## APZ42_017957, Dolichyl-diphosphooligosaccharide--protein glycosyltransferase subunit 2, Daphnia magna [A0A164ZGH9]

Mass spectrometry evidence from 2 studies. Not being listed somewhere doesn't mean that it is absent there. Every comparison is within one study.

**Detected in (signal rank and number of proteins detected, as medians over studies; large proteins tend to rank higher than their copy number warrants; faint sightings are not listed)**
- whole organism	#170 of 2300 (1 study)
- gut	#350 of 5000 (1 study)
- whole body	#420 of 4400 (1 study)